== RANBP6, Ran-binding protein 6, Homo sapiens (entries 1 to 229 of 459) ==

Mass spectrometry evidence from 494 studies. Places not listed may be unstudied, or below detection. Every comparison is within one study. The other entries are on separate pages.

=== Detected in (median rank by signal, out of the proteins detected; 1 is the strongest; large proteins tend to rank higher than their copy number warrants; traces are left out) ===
- MelJuSo cells: #300 of 6700 (1 study)
- BLM cells: #780 of 7700 (1 study)
- lymphoma cell lines: #980 of 9100 (1 study)
- prostate cancer cells: #1100 of 9600 (1 study)
- LPS141 cells: #1000 of 8200 (1 study)
- SK-MEL-147 cells: #1100 of 8000 (1 study)
- iPSC-derived cardiomyocyte differentiation culture: #840 of 4400 (1 study)
- K029A cells: #1000 of 6300 (1 study)
- 786-O cells: #530 of 1600 (1 study)
- iPSC-derived cortical neurons: #1000 of 5500 (2 studies, 850 to 1100)
- Flp-In 293 cells: #1200 of 7700 (1 study)
- D283 Med cells: #1300 of 9600 (1 study)
- HFFF2 cells (Homo sapiens with Human betaherpesvirus 5): #1100 of 6800 (1 study)
- iPSC-derived neuronal cells: #1300 of 7600 (1 study)
- myotubes: #1000 of 4800 (1 study)
- MEG-01 cells: #1300 of 7300 (2 studies, 460 to 2000)
- epithelium overlying fibroblastic foci: #750 of 2500 (1 study)
- LM2 cells: #1300 of 7400 (1 study)
- MRC-5 cells (Homo sapiens with Simian adenovirus Y25 with Severe acute respiratory syndrome coronavirus 2): #1200 of 5900 (1 study)
- MRC-5 cells: #1200 of 5900 (1 study)
- brain organoids (Homo sapiens with Oropouche virus): #1100 of 5200 (1 study)
- subcutaneous adipose tissue: #1000 of 3900 (1 study)
- NCI-H1975 cells: #1500 of 7900 (1 study)
- THP-1 macrophages (Homo sapiens with Vaccinia virus): #1400 of 7200 (1 study)
- SNU-C5 cells (Homo sapiens with Escherichia coli): #1600 of 9100 (1 study)
- NCI-H929 cells: #1500 of 8500 (1 study)
- KM12 cells: #1400 of 6700 (1 study)
- NB1 cells: #1600 of 8300 (2 studies, 800 to 2400)
- SNU-C5 cells: #1600 of 8000 (1 study)
- HFFF-TERT fibroblasts (Homo sapiens with Human betaherpesvirus 5): #1500 of 7000 (2 studies, 1000 to 1900)
- NCI-H2030 cells: #1600 of 7900 (1 study)
- BJ fibroblasts: #890 of 2500 (1 study)
- iPSC-derived neural cells: #1600 of 8300 (1 study)
- HEK293T cells (Homo sapiens with Severe acute respiratory syndrome coronavirus 2): #1300 of 5200 (1 study)
- MCF7 and T47D cells: #1600 of 7400 (1 study)
- lung microvascular endothelial cells: #1300 of 4600 (1 study)
- iPSC-derived endothelial cells: #1600 of 6700 (1 study)
- Caki-1 cells: #910 of 2200 (1 study)
- skeletal muscle fibers: #1100 of 3200 (1 study)
- lung endothelial cells: #1800 of 8500 (1 study)
- brain endothelial cells: #1800 of 8500 (1 study)
- hTERT-BJ-5ta fibroblasts: #970 of 2300 (1 study)
- kidney endothelial cells: #1900 of 8500 (1 study)
- CA1 region of hippocampus: #1500 of 5300 (1 study)
- aortic endothelial cells: #1900 of 8600 (1 study)
- SK-MEL-2 cells: #1900 of 8000 (1 study)
- LN-229 cells: #680 of 1100 (1 study)
- cardiac fibroblasts: #1300 of 3900 (1 study)
- neural stem cells: #2000 of 8400 (2 studies, 940 to 3000)
- blood: #1300 of 3400 (1 study)
- NCI-H292 cells: #1700 of 6000 (1 study)
- H1299 cells: #2000 of 7500 (2 studies, 1700 to 2200)
- iPSC-derived dopaminergic neurons: #2100 of 8800 (1 study)
- blood outgrowth endothelial cells: #2100 of 8300 (1 study)
- cardiac endothelial cells: #2100 of 8400 (1 study)
- BE(2)-C cells: #2000 of 7400 (1 study)
- HT-1080 cells: #2100 of 8500 (2 studies, 1900 to 2400)
- U-937 cells: #1700 of 5500 (2 studies, 490 to 3000)
- pancreatic cancer cells: #2000 of 7000 (2 studies, 1600 to 2400)
- LM3 cells: #1700 of 5300 (1 study)
- liver endothelial cells: #2200 of 8400 (1 study)
- B-ALL cells: #1000 of 1800 (1 study)
- TIG-3 cells: #2000 of 6700 (1 study)
- endothelial colony forming cells: #2200 of 8300 (1 study)
- A375R cells: #1800 of 5600 (1 study)
- soleus muscle: #1900 of 5800 (1 study)
- kidney tubular epithelial cells: #2400 of 9200 (1 study)
- dermal fibroblasts: #1900 of 5800 (4 studies, 1000 to 3500)
- fibroblasts (Homo sapiens with Human betaherpesvirus 5): #2000 of 6900 (1 study)
- sperm: #2000 of 6300 (2 studies, 1800 to 2100)
- white matter: #1800 of 5200 (2 studies, 1500 to 2100)
- induced neurons: #2100 of 6700 (4 studies, 1800 to 3200)
- pancreatic β-like cell spheroids: #1200 of 2400 (1 study)
- prefrontal cortex: #2400 of 8500 (1 study)
- cardiac organoids: #2100 of 6600 (1 study)
- glioblastoma cells: #2200 of 7200 (3 studies, 1800 to 4300)
- prostate tumor orthograft (Homo sapiens with Mus musculus): #1400 of 3000 (1 study)
- hCMEC/D3 cells: #2000 of 5500 (2 studies, 1700 to 2200)
- midbrain organoids: #2100 of 6300 (1 study)
- iPSC-derived neurons: #2200 of 6900 (5 studies, 1500 to 3200)
- THP-1 cells: #2100 of 6000 (5 studies, 930 to 4100)
- A431 cells: #2400 of 8000 (2 studies, 1600 to 3300)
- LNCaP cells: #2200 of 6300 (5 studies, 2000 to 2900)
- AC16 cells: #2200 of 6500 (2 studies, 760 to 3600)
- HUVEC: #2200 of 6500 (5 studies, 1200 to 3200)
- THP-1 macrophages: #2100 of 5500 (4 studies, 1500 to 2500)
- NCI-H660 cells: #2700 of 9500 (1 study)
- premotor cortex: #1700 of 3700 (1 study)
- 1BR3-hTERT cells: #2400 of 7400 (1 study)
- RPE1 cells: #2000 of 5100 (2 studies, 1300 to 2800)
- temporal cortex: #2000 of 4800 (2 studies, 1800 to 2200)
- HFFF2 cells: #2300 of 6700 (1 study)
- UM-UC-3 cells: #1800 of 4100 (2 studies, 1300 to 2400)
- U2OS cells: #2300 of 6600 (13 studies, middle half 1900 to 3200)
- skin tumor: #2300 of 6500 (1 study)
- bone marrow mesenchymal stem cells: #1900 of 4400 (2 studies, 320 to 3500)
- mesangial cells: #2400 of 6800 (1 study)
- ACH-3P cells: #1500 of 2600 (1 study)
- 1321N1 cells: #3100 of 11000 (1 study)
- neurons: #2200 of 5800 (1 study)
- placenta barrier model: #2500 of 7000 (1 study)
- cortical organoids: #2100 of 4900 (3 studies, 2000 to 2400)
- T cells: #2000 of 4400 (1 study)
- LNCaP AI cells: #2500 of 6700 (1 study)
- colorectal cancer organoids: #2400 of 6400 (1 study)
- dentate gyrus: #2100 of 4900 (1 study)
- Jurkat cells: #2700 of 7700 (3 studies, 1000 to 4700)
- HEK293 Flp-In cells: #2800 of 8400 (1 study)
- H441 cells: #2700 of 7700 (2 studies, 1200 to 4300)
- OV81.2 cells: #2700 of 7200 (1 study)
- hTERT RPE-1 cells: #2600 of 7100 (3 studies, 2200 to 4100)
- cancer cell lines: #2500 of 6600 (1 study)
- OECM-1 cells: #2600 of 6700 (1 study)
- HEL cells: #2300 of 5500 (1 study)
- SEM cells: #2800 of 8100 (1 study)
- anterior lens capsule: #2300 of 5500 (1 study)
- pancreatic islets: #2300 of 5200 (2 studies, 2200 to 2400)
- RKO cells: #2700 of 7000 (5 studies, 1000 to 3300)
- Ewing sarcoma xenograft tumors (Homo sapiens with Mus musculus): #2400 of 5600 (1 study)
- hippocampus: #2200 of 4800 (3 studies, 750 to 2800)
- cervical squamous cell carcinoma cells: #2600 of 6300 (1 study)
- OVCAR-3 cells: #3000 of 8700 (2 studies, 2600 to 3400)
- dermal microvascular endothelial cells: #2600 of 6500 (1 study)
- 143B cells: #2200 of 4500 (1 study)
- KGN cells: #1900 of 3500 (1 study)
- SNU-423 cells: #2700 of 6600 (1 study)
- double-positive cells: #2500 of 5800 (1 study)
- MEL202 R625G-DEG cells: #2900 of 7900 (1 study)
- GSC456 glioblastoma stem cells: #2800 of 7000 (1 study)
- cancer-associated fibroblasts: #2700 of 6700 (2 studies, 1800 to 3700)
- parietal cortex: #2000 of 3700 (1 study)
- liver: #2900 of 7500 (2 studies, 2200 to 3600)
- hippocampal graft (Homo sapiens with Mus musculus): #2900 of 7600 (1 study)
- frontal cortex: #2000 of 3700 (3 studies, 1700 to 2800)
- bladder cancer cell lines: #2400 of 4900 (1 study)
- DU145 cells: #2700 of 6200 (2 studies, 2200 to 3100)
- A549 cells (Homo sapiens with Human adenovirus C serotype 5): #2600 of 5600 (1 study)
- cultured cancer cells: #3100 of 8300 (1 study)
- Caco-2 cells: #2900 of 7100 (2 studies, 1800 to 3900)
- HFF-1 cells (Homo sapiens with Human betaherpesvirus 5): #2500 of 5100 (1 study)
- cerebellum: #2200 of 3900 (1 study)
- LX-2 cells: #3000 of 7300 (2 studies, 1300 to 4700)
- renal proximal tubular epithelial cells: #3000 of 7500 (1 study)
- renal proximal tubular epithelial cells (Homo sapiens with BK polyomavirus): #3000 of 7500 (1 study)
- fibroblasts (Homo sapiens with human cytomegalovirus): #2800 of 6600 (1 study)
- skin fibroblasts: #2600 of 5700 (3 studies, 2500 to 3700)
- UT-7 cells: #2700 of 5900 (1 study)
- MCF-7 cells: #2900 of 6900 (13 studies, middle half 2100 to 4300)
- JJN-3 cells: #3200 of 8400 (1 study)
- EBC-1 cells: #3000 of 7100 (1 study)
- iPSC-derived astrocytes: #2900 of 6800 (4 studies, 1300 to 3900)
- high-grade glioma: #2400 of 4600 (1 study)
- HepG2 cells: #2900 of 6700 (13 studies, middle half 1800 to 3400)
- granulosa cells: #2600 of 5200 (2 studies, 2400 to 2800)
- MIA PaCa-2 cells: #2800 of 6100 (7 studies, 710 to 3200)
- cerebral cortex: #2700 of 5500 (4 studies, 2500 to 3700)
- pancreatic duct-like organoids: #2300 of 4200 (1 study)
- CD4+ T cells: #3200 of 7700 (2 studies, 2900 to 3500)
- PC-3 cells: #2900 of 6600 (6 studies, 2100 to 4300)
- GAMG cells: #3000 of 7000 (2 studies, 2000 to 4000)
- ovarian clear cell carcinoma cells: #2800 of 6100 (1 study)
- Patu-T cells: #1900 of 2800 (1 study)
- pluripotent stem cell-derived neurons: #2300 of 4100 (1 study)
- MM.1S cells: #3200 of 7600 (2 studies, 950 to 5400)
- OCI-Ly1 cells: #3300 of 7900 (1 study)
- skeletal muscle: #2300 of 3900 (2 studies, 1700 to 2900)
- lentoid bodies: #3500 of 8700 (1 study)
- MUTZ-3 cells: #2400 of 4200 (1 study)
- stem cell-derived cardiomyocyte aggregates: #2400 of 4000 (1 study)
- WaGa cells (Homo sapiens with Merkel cell polyomavirus): #2500 of 4200 (1 study)
- RC-K8 cells: #3400 of 7800 (1 study)
- BT-549 cells: #3200 of 7000 (3 studies, 2000 to 3600)
- medulloblastoma tumor: #3500 of 8300 (1 study)
- brain microvascular endothelial cells: #2800 of 5100 (4 studies, 1700 to 3400)
- SaOS-2 cells: #3200 of 7000 (1 study)
- LS1034 cells: #3500 of 7900 (1 study)
- SH-SY5Y cells: #3400 of 7500 (11 studies, middle half 3000 to 4100)
- urothelial cells: #3400 of 7500 (1 study)
- intestinal organoid monolayers (Homo sapiens with microbial community): #3100 of 6300 (1 study)
- OPM-2 cells: #3600 of 8100 (1 study)
- neural progenitor cells: #3400 of 7300 (3 studies, 1800 to 5000)
- iPSC-derived midbrain dopaminergic neurons: #3300 of 6800 (2 studies, 2600 to 3900)
- U251 cells: #2900 of 5400 (1 study)
- mesenchymal stem cells: #3300 of 6900 (2 studies, 1900 to 4700)
- medulloblastoma: #3500 of 7700 (2 studies)
- astrocytes: #3000 of 5600 (1 study)
- PEO1 cells: #3200 of 6300 (1 study)
- occipital cortex: #2500 of 3800 (1 study)
- A549 cells (Homo sapiens with Influenza A virus): #3800 of 8800 (2 studies, 3500 to 4000)
- A673 cells: #3200 of 6300 (1 study)
- iPSC-derived astrocytes (Homo sapiens with JC polyomavirus): #3500 of 7600 (1 study)
- BJ-5ta cells: #3200 of 6400 (1 study)
- substantia nigra: #2900 of 5000 (2 studies, 2400 to 3300)
- tumor pericytes: #3000 of 5600 (1 study)
- glioblastoma stem cells: #2400 of 3400 (1 study)
- T-ALL cells: #3500 of 7500 (1 study)
- T24 cells: #3600 of 7700 (2 studies, 3200 to 3900)
- heart left ventricle: #3300 of 6800 (2 studies, 3000 to 3600)
- cerebral organoids: #3400 of 6800 (5 studies, 2500 to 3700)
- HAP1 cells: #3500 of 7100 (9 studies, middle half 3100 to 3900)
- urothelial cells (Homo sapiens with BK polyomavirus): #3600 of 7500 (1 study)
- skin-derived mast cells: #2600 of 4100 (1 study)
- KBM-7 cells: #3600 of 7500 (1 study)
- endothelial cells: #2700 of 4300 (1 study)
- A375 cells: #3300 of 6200 (8 studies, middle half 2900 to 3500)
- HEK293 cells: #3500 of 7200 (18 studies, middle half 2900 to 4300)
- ovarian tumor: #3900 of 8900 (1 study)
- intestinal organoid monolayers: #3300 of 6300 (1 study)
- Huh7 cells: #3600 of 7500 (6 studies, 2200 to 4600)
- pericytes: #3400 of 6500 (1 study)
- Hep3B2.1-7 cells: #3400 of 6600 (1 study)
- HEL92.1.7 cells: #3200 of 5800 (1 study)
- BT-474 cells: #3800 of 8000 (2 studies, 2400 to 5300)
- valve interstitial cells: #3700 of 7600 (1 study)
- brain: #3200 of 5700 (2 studies, 3200 to 3300)
- entorhinal cortex: #3000 of 4800 (1 study)
- breast tumor: #2900 of 4600 (1 study)
- HPNE cells: #3000 of 4900 (1 study)
- monocyte-derived macrophages: #3400 of 6300 (2 studies, 3200 to 3700)
- HCT116 cells: #3700 of 7200 (8 studies, middle half 3100 to 4200)
- HFF-1 cells: #3700 of 7200 (2 studies, 2700 to 4600)
- pancreatic stellate cells: #2800 of 4200 (1 study)
- differentiated neural progenitor cells: #3300 of 5900 (1 study)
- perirhinal cortex: #3000 of 4900 (1 study)
- BT40 cells: #3000 of 4600 (1 study)
- astrocytes (Homo sapiens with Human immunodeficiency virus 1 with Severe acute respiratory syndrome coronavirus 2): #3300 of 5600 (1 study)
- limbal epithelial stem cells: #2800 of 4100 (1 study)
- bone marrow mesenchymal stromal cells: #3400 of 5800 (1 study)
- liver sinusoidal endothelial cells: #3600 of 6800 (1 study)